# Mus musculus MBT domain-containing protein 1 (Mbtd1) [Q6P5G3]

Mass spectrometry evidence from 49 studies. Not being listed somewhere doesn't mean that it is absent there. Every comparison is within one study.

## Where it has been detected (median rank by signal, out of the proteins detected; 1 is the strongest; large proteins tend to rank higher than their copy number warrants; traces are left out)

IMG microglial cells  no. 2800 of 8300 (1 study)
MII oocytes  no. 2200 of 5200 (2 studies, 1700 to 2800)
late 1-cell embryo  no. 2300 of 5200 (2 studies, 2000 to 2700)
late 2-cell embryo  no. 2700 of 5200 (2 studies, 2000 to 3400)
inhibitory forebrain neurons  no. 2400 of 3800 (1 study)
activated CD4+ T cells  no. 2700 of 4800 (1 study)
somites  no. 3500 of 7800 (1 study)
B cells  no. 3400 of 7500 (1 study)
anterior presomitic mesoderm  no. 3600 of 7800 (1 study)
posterior presomitic mesoderm  no. 3700 of 7800 (1 study)
bone marrow inflammatory monocytes  no. 3500 of 6700 (1 study)
forebrain excitatory neurons  no. 2900 of 4700 (1 study)
embryo  no. 3200 of 5400 (2 studies, 2700 to 3700)
embryonic stem cells  no. 3700 of 6800 (9 studies, middle half 3600 to 4500)
blood progenitor cells  no. 4100 of 8300 (1 study)
thymus  no. 4200 of 7900 (2 studies, 4200 to 4300)
pluripotent stem cells  no. 4000 of 7000 (1 study)
retina  no. 3700 of 5900 (2 studies, 3200 to 4200)
mIMCD3 cells  no. 3600 of 5400 (1 study)
hematopoietic progenitor cells  no. 4100 of 6600 (1 study)
microglia  no. 4200 of 7000 (1 study)
CD8+ T cells  no. 4500 of 7700 (1 study)
CD4+ T cells  no. 4500 of 7100 (3 studies, 3700 to 4600)
round spermatids  no. 4600 of 7000 (1 study)
embryo head  no. 4800 of 7400 (1 study)
muscle stem cells  no. 4700 of 6900 (1 study)
testis  no. 5400 of 8900 (2 studies, 4400 to 6300)
spermatogonia  no. 4900 of 7300 (1 study)
kidney glomerulus  no. 5600 of 8800 (1 study)
podocytes  no. 5200 of 7400 (1 study)
hepatoma cells  no. 5600 of 8600 (1 study)

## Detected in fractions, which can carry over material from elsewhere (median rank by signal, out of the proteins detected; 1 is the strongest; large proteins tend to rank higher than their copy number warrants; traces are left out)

embryonic stem cells, chromatin  no. 1100 of 6100 (2 studies, 750 to 1500)
pluripotent stem cells, chromatin  no. 1400 of 5600 (1 study)

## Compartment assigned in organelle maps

nuclear chromatin  E14TG2a cells
chromatin  E14TG2a cells

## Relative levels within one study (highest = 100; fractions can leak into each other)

fractions of neural stem cells: nucleus 100, whole 29, cytosol 24

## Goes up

anti-IgM (40 h) vs naive [B cells purified from lymph nodes of adult C57BL/6 mice]: 2.2× (n=3)
anti-IgM + anti-CD40 (40 h) vs naive [B cells purified from lymph nodes of adult C57BL/6 mice]: 2× (n=3)
anti-IgM + anti-CD40 + IL-4 (40 h) vs naive [B cells purified from lymph nodes of adult C57BL/6 mice]: 1.6× (n=3)
anti-IgM + IL-4 (40 h) vs naive [B cells purified from lymph nodes of adult C57BL/6 mice]: 1.9× (n=3)
CYLD-deficient vs wild-type, day 4 of reprogramming [mouse embryonic fibroblasts and early iPSC colonies during reprogramming with Yamanaka factors]: 2.6× (n=3)
48 h of epiblast-like cell induction vs untreated [mouse embryonic stem cells (E14TG2a) differentiated towards epiblast-like cells]: 1.6× (n=4)
72 h of epiblast-like cell induction vs untreated [mouse embryonic stem cells (E14TG2a) differentiated towards epiblast-like cells]: 1.6× (n=4)
zygotene vs leptotene spermatocytes [sorted male germ cells from mouse testis]: 1.6× (n=3)
early pachytene vs zygotene spermatocytes [sorted male germ cells from mouse testis]: 1.8× (n=3)

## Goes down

Compound 27 Elovl1 inhibitor (7 days) vs vehicle [membrane fraction of bone marrow cells from INR leukemic mice co-cultured with bone marrow endothelial cells]: 1.8× (n=3)
cycloheximide (9 h) vs untreated (9 h) [cultured early preimplantation embryos of mice]: 2.2× (n=2)
Ctu1 knockout vs control, both with 50 nM rapamycin [mouse EPP2 pancreatic cancer cells with doxycycline-induced Cas9]: 1.5× (n=5)
Elp3 knockout vs control, both with 50 nM rapamycin [mouse EPP2 pancreatic cancer cells with doxycycline-induced Cas9]: 1.6× (n=5)
LPS (24 h) vs untreated, in wild type cells [immortalized adult-derived mouse microglial (IMG) cells]: 1.5× (n=3)
late 2-cell embryo vs late 1-cell embryo [mouse oocytes and preimplantation embryos]: 1.6× (n=3)

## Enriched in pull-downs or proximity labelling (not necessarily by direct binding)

TAF3 reader-BASU pull-down vs nuclear BASU alone [streptavidin pull-downs of nuclear lysates from mouse embryonic stem cells expressing BASU-tagged constructs]: quantified only in TAF3 reader (n=4)
Flag-SUZ12-L pull-down vs untagged Suz12 knockout [anti-FLAG pull-downs from nuclear extracts of mouse embryonic stem cells]: quantified only in SUZ12-L rescue (n=3)
POLE3-TurboID pull-down vs control [streptavidin pull-downs of biotinylated proteins from S-phase synchronized mouse NIH3T3 cells]: quantified only in POLE3 (n=2)

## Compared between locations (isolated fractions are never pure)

nucleus vs whole cell input [mouse neural stem cells]: 3.5× higher (n=4)
nucleus vs cytosol [mouse neural stem cells]: 4.1× higher (n=4)